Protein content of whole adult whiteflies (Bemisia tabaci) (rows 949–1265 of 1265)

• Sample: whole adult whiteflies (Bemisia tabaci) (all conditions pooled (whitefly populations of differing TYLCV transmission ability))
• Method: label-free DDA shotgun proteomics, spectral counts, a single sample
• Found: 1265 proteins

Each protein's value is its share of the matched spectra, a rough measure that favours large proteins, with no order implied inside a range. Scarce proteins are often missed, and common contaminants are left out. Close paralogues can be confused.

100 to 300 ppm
Midgut protein (A0A140X9L7); Glutathione S-transferase Z2 (A0A223FQZ2); SHSP domain-containing protein (A0A9P0AEK8); Phosphatidylethanolamine-binding protein (BEMITA_LOCUS10121); Phosphatidylethanolamine-binding protein (BEMITA_LOCUS10125); Large ribosomal subunit protein mL54 (BEMITA_LOCUS10162); Carbonic anhydrase (BEMITA_LOCUS10184); Uncharacterized protein (BEMITA_LOCUS10223); K Homology domain-containing protein (BEMITA_LOCUS10266); Thioredoxin-like protein 1 (BEMITA_LOCUS10328); Uncharacterized protein (BEMITA_LOCUS10394); SHSP domain-containing protein (BEMITA_LOCUS10416); Aspartyl/asparaginy/proline hydroxylase domain-containing protein (BEMITA_LOCUS10436).
Thioredoxin domain-containing protein (BEMITA_LOCUS10479); Glycogen [starch] synthase (BEMITA_LOCUS10534); V-type proton ATPase subunit a (BEMITA_LOCUS1056); Small EDRK-rich factor-like N-terminal domain-containing protein (BEMITA_LOCUS10593); Protein kinase domain-containing protein (BEMITA_LOCUS10596); Casein kinase substrate phosphoprotein PP28 domain-containing protein (BEMITA_LOCUS10603); Pinin/SDK/MemA protein domain-containing protein (BEMITA_LOCUS10604); Thymidylate kinase (BEMITA_LOCUS10607); Neuroglian (BEMITA_LOCUS10690); Scavenger receptor class B member 1 (BEMITA_LOCUS10707); Large ribosomal subunit protein mL37 (BEMITA_LOCUS10727); xylose isomerase (BEMITA_LOCUS10779); NADH dehydrogenase [ubiquinone] 1 alpha subcomplex subunit 11 (BEMITA_LOCUS10840).
DDRGK domain-containing protein 1 (BEMITA_LOCUS10931); EGF-like domain-containing protein (BEMITA_LOCUS10973); U6 snRNA-associated Sm-like protein LSm6 (BEMITA_LOCUS10989); Phosphate carrier protein, mitochondrial (BEMITA_LOCUS11042); SGNH hydrolase-type esterase domain-containing protein (BEMITA_LOCUS11056); UBC core domain-containing protein (BEMITA_LOCUS1106); UBC core domain-containing protein (BEMITA_LOCUS11093); Uncharacterized protein (BEMITA_LOCUS11209); Tubulin beta chain (BEMITA_LOCUS11244); Dynein axonemal assembly factor 1 homolog (BEMITA_LOCUS11245); choline-phosphate cytidylyltransferase (BEMITA_LOCUS11294); Large ribosomal subunit protein eL34 (BEMITA_LOCUS11345); Cuticle protein (BEMITA_LOCUS11390).
Nuclear cap-binding protein subunit 2 (BEMITA_LOCUS11507); Protein transport protein Sec61 subunit beta (BEMITA_LOCUS11528); Sequestosome-1 (BEMITA_LOCUS11582); Small ribosomal subunit protein mS29 (BEMITA_LOCUS1177); Uncharacterized protein (BEMITA_LOCUS11795); Uncharacterized protein (BEMITA_LOCUS11797); Uncharacterized protein (BEMITA_LOCUS11917); Coiled-coil domain-containing protein 6 (BEMITA_LOCUS11933); Cleavage and polyadenylation specificity factor subunit 6 (BEMITA_LOCUS11945); C2 domain-containing protein (BEMITA_LOCUS12019); Protein NDUFAF4 homolog (BEMITA_LOCUS12053); C-type lectin domain-containing protein (BEMITA_LOCUS12155); Mitochondrial ribosomal protein L1 (BEMITA_LOCUS12161).
Prolyl endopeptidase (BEMITA_LOCUS12172); Ubiquitin-like protein NEDD8 (BEMITA_LOCUS12180); Glutaredoxin-2, mitochondrial (BEMITA_LOCUS12212); Uncharacterized protein (BEMITA_LOCUS12242); PDZ domain-containing protein (BEMITA_LOCUS12272); Elongin-B (BEMITA_LOCUS12276); NET domain-containing protein (BEMITA_LOCUS12449); Probable NADH dehydrogenase [ubiquinone] iron-sulfur protein 7, mitochondrial (BEMITA_LOCUS12475); Lipoyl-binding domain-containing protein (BEMITA_LOCUS12529); RRM domain-containing protein (BEMITA_LOCUS12572); Tse2 ADP-ribosyltransferase toxin domain-containing protein (BEMITA_LOCUS1262); S-adenosylmethionine synthase (BEMITA_LOCUS1264); RRM domain-containing protein (BEMITA_LOCUS12640).
Uncharacterized protein (BEMITA_LOCUS12654); 4-hydroxyphenylpyruvate dioxygenase (BEMITA_LOCUS12743); Uncharacterized protein (BEMITA_LOCUS12745); Maltose/galactoside acetyltransferase domain-containing protein (BEMITA_LOCUS12746); Solute carrier family 12 member 6 (BEMITA_LOCUS12774); RanBD1 domain-containing protein (BEMITA_LOCUS1281); NTF2-related export protein (BEMITA_LOCUS12834); Ig-like domain-containing protein (BEMITA_LOCUS12848); N-myc downstream regulated (BEMITA_LOCUS12857); sn-1-specific diacylglycerol lipase ABHD11 (BEMITA_LOCUS13009); Transmembrane protein 214-A (BEMITA_LOCUS13050); Charged multivesicular body protein 6 (BEMITA_LOCUS1310); Apolipoprotein D (BEMITA_LOCUS13131).
Adenylosuccinate synthetase (BEMITA_LOCUS13168); E2 ubiquitin-conjugating enzyme (BEMITA_LOCUS13252); Uncharacterized protein (BEMITA_LOCUS13297); Translocon-associated protein subunit delta (BEMITA_LOCUS13302); Uncharacterized protein (BEMITA_LOCUS13381); Large ribosomal subunit protein uL16m (BEMITA_LOCUS13524); Cuticle protein 6 (BEMITA_LOCUS13566); Cuticle protein 6 (BEMITA_LOCUS13567); RuvB-like helicase (BEMITA_LOCUS13591); Small ribosomal subunit protein mS26 (BEMITA_LOCUS13605); Iron-binding zinc finger CDGSH type domain-containing protein (BEMITA_LOCUS13607); Large ribosomal subunit protein uL29 (BEMITA_LOCUS13618); Ferrochelatase (BEMITA_LOCUS1362).
Thaumatin-like protein (BEMITA_LOCUS13877); Fumarylacetoacetase (BEMITA_LOCUS13909); Iron-sulfur cluster assembly 2 homolog, mitochondrial (BEMITA_LOCUS13986); Striatin N-terminal domain-containing protein (BEMITA_LOCUS14015); Uncharacterized protein (BEMITA_LOCUS14032); Uncharacterized protein (BEMITA_LOCUS14033); Ribulose-phosphate 3-epimerase (BEMITA_LOCUS14195); Cytoplasmic dynein 1 intermediate chain (BEMITA_LOCUS14232); Thioredoxin domain-containing protein (BEMITA_LOCUS14349); Phosphate carrier protein, mitochondrial (BEMITA_LOCUS1464); Uncharacterized protein (BEMITA_LOCUS1465); Serpin domain-containing protein (BEMITA_LOCUS1520); Delta(3,5)-Delta(2,4)-dienoyl-CoA isomerase, mitochondrial (BEMITA_LOCUS1599).
Macro domain-containing protein (BEMITA_LOCUS1633); Ubiquitin carboxyl-terminal hydrolase (BEMITA_LOCUS1660); Integrin beta (BEMITA_LOCUS1688); Lysine--tRNA ligase (BEMITA_LOCUS1720); Synapsin (BEMITA_LOCUS175); Nuclear migration protein nudC (BEMITA_LOCUS1751); Dihydrodipicolinate synthase-like (BEMITA_LOCUS1782); K Homology domain-containing protein (BEMITA_LOCUS1791); Spermidine synthase (BEMITA_LOCUS1817); TOM1-like protein 2 (BEMITA_LOCUS1834); Peptidase M14 domain-containing protein (BEMITA_LOCUS1844); 40S ribosomal protein S24 (BEMITA_LOCUS1846); Resistance to inhibitors of cholinesterase protein 3 N-terminal domain-containing protein (BEMITA_LOCUS1913).
Histone-binding protein RBBP4-like N-terminal domain-containing protein (BEMITA_LOCUS1928); Diaminopimelate decarboxylase (BEMITA_LOCUS2008); Nascent polypeptide-associated complex subunit alpha-like UBA domain-containing protein (BEMITA_LOCUS2064); Adapter molecule Crk (BEMITA_LOCUS2092); Collagen IV NC1 domain-containing protein (BEMITA_LOCUS2106); AAA+ ATPase domain-containing protein (BEMITA_LOCUS2173); Cystatin domain-containing protein (BEMITA_LOCUS218); C-type lectin domain-containing protein (BEMITA_LOCUS2180); HMG box domain-containing protein (BEMITA_LOCUS2318); Arf-GAP domain-containing protein (BEMITA_LOCUS2360); PDZ domain-containing protein (BEMITA_LOCUS2428); palmitoyl-protein hydrolase (BEMITA_LOCUS2500); Uncharacterized protein (BEMITA_LOCUS2550).
C-type lectin domain-containing protein (BEMITA_LOCUS260); L-xylulose reductase (BEMITA_LOCUS264); Uncharacterized protein (BEMITA_LOCUS2720); Myotrophin (BEMITA_LOCUS2725); Polysaccharide biosynthesis domain-containing protein (BEMITA_LOCUS296); NADH dehydrogenase [ubiquinone] 1 beta subcomplex subunit 7 (BEMITA_LOCUS312); Mitochondrial ribosomal protein S17 (BEMITA_LOCUS3126); Ig-like domain-containing protein (BEMITA_LOCUS3195); Alpha-tubulin N-acetyltransferase (BEMITA_LOCUS3221); Probable methylthioribulose-1-phosphate dehydratase (BEMITA_LOCUS3251); Large ribosomal subunit protein uL11m (BEMITA_LOCUS3290); RNA-binding protein 8A (BEMITA_LOCUS3317); Deoxyuridine 5'-triphosphate nucleotidohydrolase (BEMITA_LOCUS3359).
Activator of Hsp90 ATPase AHSA1-like N-terminal domain-containing protein (BEMITA_LOCUS3362); PSP proline-rich domain-containing protein (BEMITA_LOCUS3387); PurE domain-containing protein (BEMITA_LOCUS3432); ATP-dependent RNA helicase (BEMITA_LOCUS3512); Prefoldin subunit 3 (BEMITA_LOCUS3549); Endonuclease (BEMITA_LOCUS3592); Uncharacterized protein (BEMITA_LOCUS3601); Large ribosomal subunit protein eL38 (BEMITA_LOCUS3686); Rieske domain-containing protein (BEMITA_LOCUS3909); (3R)-3-hydroxyacyl-CoA dehydrogenase (BEMITA_LOCUS3915); Cuticular protein (BEMITA_LOCUS3920); 39S ribosomal protein L30, mitochondrial (BEMITA_LOCUS3994); Glutamate decarboxylase (BEMITA_LOCUS4122).
Leucine-rich repeat flightless-interacting protein 2 (BEMITA_LOCUS4299); vesicle-fusing ATPase (BEMITA_LOCUS4357); Apical junction molecule ajm1 alpha/beta domain-containing protein (BEMITA_LOCUS4406); Uncharacterized protein (BEMITA_LOCUS4422); Fatty acyl-CoA reductase (BEMITA_LOCUS4455); Uncharacterized protein (BEMITA_LOCUS4465); Uncharacterized protein (BEMITA_LOCUS4475); Serine-threonine kinase receptor-associated protein (BEMITA_LOCUS4487); Small ribosomal subunit protein eS28 (BEMITA_LOCUS4519); NIF system FeS cluster assembly NifU N-terminal domain-containing protein (BEMITA_LOCUS4565); PCI domain-containing protein (BEMITA_LOCUS4568); PCI domain-containing protein (BEMITA_LOCUS4614); U1-type domain-containing protein (BEMITA_LOCUS4704).
Aminopeptidase (BEMITA_LOCUS478); Uncharacterized protein (BEMITA_LOCUS4804); Small ubiquitin-related modifier (BEMITA_LOCUS4815); VPS37 C-terminal domain-containing protein (BEMITA_LOCUS4866); DE-cadherin (BEMITA_LOCUS5081); Ubiquinone biosynthesis protein (BEMITA_LOCUS512); Endoplasmic reticulum transmembrane protein (BEMITA_LOCUS5146); eIF-4F 25 kDa subunit (BEMITA_LOCUS5148); Uncharacterized protein (BEMITA_LOCUS522); Methionine aminopeptidase (BEMITA_LOCUS523); IST1 homolog (BEMITA_LOCUS5248); Glucosamine-6-phosphate isomerase (BEMITA_LOCUS5324); Mff-like domain-containing protein (BEMITA_LOCUS5333).
Peptidase C1A papain C-terminal domain-containing protein (BEMITA_LOCUS5335); Phosphatidylethanolamine-binding protein (BEMITA_LOCUS5409); Cytosol aminopeptidase domain-containing protein (BEMITA_LOCUS5440); ADP-ribosylation factor (BEMITA_LOCUS5446); alpha-glucosidase (BEMITA_LOCUS5480); Uncharacterized protein (BEMITA_LOCUS5518); Protein transport protein Sec31A (BEMITA_LOCUS5600); TAR DNA-binding protein 43 (BEMITA_LOCUS569); MOG interacting and ectopic P-granules protein 1 (BEMITA_LOCUS5725); Mitochondrial ribosomal protein S28 (BEMITA_LOCUS5751); Uncharacterized protein (BEMITA_LOCUS5761); Uncharacterized protein (BEMITA_LOCUS5777); Enoyl reductase (ER) domain-containing protein (BEMITA_LOCUS5792).
Reticulon-like protein (BEMITA_LOCUS5823); L-xylulose reductase (BEMITA_LOCUS5853); Small ribosomal subunit protein uS10 domain-containing protein (BEMITA_LOCUS5878); Translation initiation factor IF-3 (BEMITA_LOCUS5882); ZP domain-containing protein (BEMITA_LOCUS5886); Large ribosomal subunit protein eL24 (BEMITA_LOCUS5926); Lipoyl synthase, mitochondrial (BEMITA_LOCUS5952); GYF domain-containing protein (BEMITA_LOCUS598); DNA sliding clamp PCNA (BEMITA_LOCUS6094); Uncharacterized protein (BEMITA_LOCUS6114); Dehydrogenase/reductase SDR family member 4 (BEMITA_LOCUS612); Toll-interacting protein (BEMITA_LOCUS6129); Uncharacterized protein (BEMITA_LOCUS6157).
Arrestin (BEMITA_LOCUS6213); Uncharacterized protein (BEMITA_LOCUS6249); Uncharacterized protein (BEMITA_LOCUS6250); Suppressor of G2 allele of SKP1 (BEMITA_LOCUS6265); Isovaleryl-CoA dehydrogenase, mitochondrial (BEMITA_LOCUS6293); Septin (BEMITA_LOCUS6356); Proteasome subunit beta type-1 (BEMITA_LOCUS6485); Uncharacterized protein (BEMITA_LOCUS6488); Glyoxylate reductase/hydroxypyruvate reductase (BEMITA_LOCUS649); Phosphatidylethanolamine-binding protein (BEMITA_LOCUS6514); Phosphatidylethanolamine-binding protein (BEMITA_LOCUS6517); Complex I-MWFE (BEMITA_LOCUS6578); Acyl-coenzyme A thioesterase 13 (BEMITA_LOCUS6644).
Alpha-mannosidase (BEMITA_LOCUS6738); MICOS complex subunit MIC13 (BEMITA_LOCUS6782); 2-oxoisovalerate dehydrogenase subunit alpha (BEMITA_LOCUS6867); Small ribosomal subunit protein uS7 domain-containing protein (BEMITA_LOCUS6868); Sm protein B (BEMITA_LOCUS6888); RRM domain-containing protein (BEMITA_LOCUS6906); Uncharacterized protein (BEMITA_LOCUS6914); Nucleosome assembly protein 1-like 1 (BEMITA_LOCUS6968); phosphoserine transaminase (BEMITA_LOCUS6975); 1-phosphatidylinositol-5-phosphate 4-kinase (BEMITA_LOCUS6978); Methyltransferase type 11 domain-containing protein (BEMITA_LOCUS6986); Uncharacterized protein (BEMITA_LOCUS7012); Uncharacterized protein (BEMITA_LOCUS708).
Alpha-galactosidase (BEMITA_LOCUS7112); NADH dehydrogenase [ubiquinone] 1 subunit C2 (BEMITA_LOCUS7212); Eukaryotic translation initiation factor 4E transporter (BEMITA_LOCUS7220); Adenylosuccinate lyase (BEMITA_LOCUS7233); Gamma-interferon inducible lysosomal thiol reductase (BEMITA_LOCUS7291); Prohormone-4 (BEMITA_LOCUS7421); Mitochondrial proton/calcium exchanger protein (BEMITA_LOCUS7429); cysteine desulfurase (BEMITA_LOCUS7456); Reelin domain-containing protein (BEMITA_LOCUS7509); PX domain-containing protein (BEMITA_LOCUS751); 60S ribosomal protein L29 (BEMITA_LOCUS7547); Coatomer subunit epsilon (BEMITA_LOCUS7579); Sepiapterin reductase (BEMITA_LOCUS7592).
Gamma-glutamylcyclotransferase family protein (BEMITA_LOCUS7594); Complex I-49kD (BEMITA_LOCUS760); threonine--tRNA ligase (BEMITA_LOCUS7639); Transforming acidic coiled-coil-containing protein C-terminal domain-containing protein (BEMITA_LOCUS7645); Fascin-like domain-containing protein (BEMITA_LOCUS7648); Eukaryotic translation initiation factor 3 subunit C (BEMITA_LOCUS7670); Small ribosomal subunit protein eS17 (BEMITA_LOCUS7735); 40S ribosomal protein S26 (BEMITA_LOCUS7821); Nudix hydrolase domain-containing protein (BEMITA_LOCUS7838); Transcription initiation factor IIA subunit 1 (BEMITA_LOCUS7846); NADH dehydrogenase [ubiquinone] 1 beta subcomplex subunit 3 (BEMITA_LOCUS7856); Adenosine kinase (BEMITA_LOCUS7970); Aminotransferase class I/classII large domain-containing protein (BEMITA_LOCUS7983).
Epimerase family protein SDR39U1 (BEMITA_LOCUS8047); Uncharacterized protein (BEMITA_LOCUS8081); Uncharacterized protein (BEMITA_LOCUS8115); J domain-containing protein (BEMITA_LOCUS8193); C3H1-type domain-containing protein (BEMITA_LOCUS8210); SAP domain-containing protein (BEMITA_LOCUS8229); Acyl carrier protein (BEMITA_LOCUS824); 5'-deoxynucleotidase HDDC2 (BEMITA_LOCUS8248); K Homology domain-containing protein (BEMITA_LOCUS8351); Sodium/potassium-transporting ATPase subunit beta-2 (BEMITA_LOCUS8375); CRAL-TRIO domain-containing protein (BEMITA_LOCUS8429); Large ribosomal subunit protein uL15m (BEMITA_LOCUS8442); Ribosomal protein L20 (BEMITA_LOCUS8463).
serine--tRNA ligase (BEMITA_LOCUS8490); H/ACA ribonucleoprotein complex subunit (BEMITA_LOCUS8504); Short-chain specific acyl-CoA dehydrogenase, mitochondrial (BEMITA_LOCUS8624); Cuticular protein (BEMITA_LOCUS8663); MAGUK p55 subfamily member 6 (BEMITA_LOCUS8688); Uncharacterized protein (BEMITA_LOCUS8693); BTB domain-containing protein (BEMITA_LOCUS8711); Receptor expression-enhancing protein (BEMITA_LOCUS8832); Uncharacterized protein (BEMITA_LOCUS8898); Nuclear protein MDM1 (BEMITA_LOCUS89); Synaptic plasticity regulator PANTS (BEMITA_LOCUS8903); Chitin-binding type-2 domain-containing protein (BEMITA_LOCUS8952); Chitin-binding type-2 domain-containing protein (BEMITA_LOCUS8980).
Large ribosomal subunit protein uL13 (BEMITA_LOCUS9027); Uncharacterized protein (BEMITA_LOCUS9065); Zinc finger protein (BEMITA_LOCUS9067); NFU1 iron-sulfur cluster scaffold homolog, mitochondrial (BEMITA_LOCUS9086); Hsp90 co-chaperone Cdc37 (BEMITA_LOCUS9101); Cuticular protein (BEMITA_LOCUS913); Endoplasmic reticulum lectin 1 (BEMITA_LOCUS9169); Eukaryotic peptide chain release factor subunit 1 (BEMITA_LOCUS9171); BTB domain-containing protein (BEMITA_LOCUS919); Uncharacterized protein (BEMITA_LOCUS9218); DUF3456 domain-containing protein (BEMITA_LOCUS9254); Coiled-coil-helix-coiled-coil-helix domain-containing protein 7 (BEMITA_LOCUS9361); Protoporphyrinogen oxidase (BEMITA_LOCUS9393).
SUMO-activating enzyme subunit 1 (BEMITA_LOCUS9431); long-chain-fatty-acid--CoA ligase (BEMITA_LOCUS9457); Charged multivesicular body protein 2a (BEMITA_LOCUS9463); EF-hand domain-containing protein (BEMITA_LOCUS9532); RRM domain-containing protein (BEMITA_LOCUS9548); Anamorsin homolog (BEMITA_LOCUS9600); Small ribosomal subunit protein uS15 (BEMITA_LOCUS9606); RNA-splicing ligase RtcB homolog (BEMITA_LOCUS9674); Uncharacterized protein (BEMITA_LOCUS969); Uncharacterized protein (BEMITA_LOCUS9718); Thioredoxin domain-containing protein 17 (BEMITA_LOCUS9744); CRAL-TRIO domain-containing protein (BEMITA_LOCUS9751); Sex-regulated protein janus-A (BEMITA_LOCUS9756).
Carboxypeptidase (BEMITA_LOCUS9766); E2 ubiquitin-conjugating enzyme (BEMITA_LOCUS9777); rRNA N-glycosidase (BEMITA_LOCUS9808); Small ribosomal subunit protein mS38 (BEMITA_LOCUS9988); U6 snRNA-associated Sm-like protein LSm3 (LSM3).